**fhs, Formate--tetrahydrofolate ligase, Zymomonas mobilis**

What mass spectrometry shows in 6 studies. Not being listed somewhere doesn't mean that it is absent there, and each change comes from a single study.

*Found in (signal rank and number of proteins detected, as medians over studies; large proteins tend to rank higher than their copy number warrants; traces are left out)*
- cultured cells — no. 56 of 1500 (6 studies, 31 to 100)

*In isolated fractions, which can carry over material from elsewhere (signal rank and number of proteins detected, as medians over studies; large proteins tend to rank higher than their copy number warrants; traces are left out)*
- cultured cells, culture medium — no. 280 of 1200 (1 study)

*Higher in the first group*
- sucrose-adapted growth vs glucose growth [extracellular fraction (culture supernatant) of Zymomonas mobilis ZM4 expressing Caulobacter crescentus glycosyl hydrolase GH3]: 1.7-fold (n=3)
- minimal vs rich medium, anaerobic, growth phase [Zymomonas mobilis ZM4 cells grown in minimal medium with glucose vs Zymomonas mobilis ZM4 cells grown in rich medium with glucose]: 1.5-fold (n=3)
- minimal vs rich medium, anaerobic, stationary phase [Zymomonas mobilis ZM4 cells grown in minimal medium with glucose vs Zymomonas mobilis ZM4 cells grown in rich medium with glucose]: 1.8-fold (n=3)

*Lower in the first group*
- cellobiose-adapted growth vs glucose growth [cell pellets of Zymomonas mobilis ZM4 expressing Caulobacter crescentus glycosyl hydrolase GH3]: 1.5-fold (n=3)
- aerobic vs anaerobic growth, rich medium, growth phase [Zymomonas mobilis ZM4 cells grown in rich medium with glucose]: 2.4-fold (n=3)
- aerobic vs anaerobic growth, rich medium, stationary phase [Zymomonas mobilis ZM4 cells grown in rich medium with glucose]: 2.6-fold (n=3)